rpsH (Small ribosomal subunit protein uS8) in Lactococcus lactis [Q9CDX7]

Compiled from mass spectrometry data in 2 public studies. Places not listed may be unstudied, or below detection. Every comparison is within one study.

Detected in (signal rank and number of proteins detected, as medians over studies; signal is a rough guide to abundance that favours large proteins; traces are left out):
  cultured cells [#28 of 1000 (1 study)]
  cultured cells [#29 of 890 (1 study)]

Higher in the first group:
  pH 8 vs pH 6, in Lactococcus lactis subsp. lactis biovar diacetylactis FM03 cells from lactose-limited chemostats: 1.6-fold (n=4)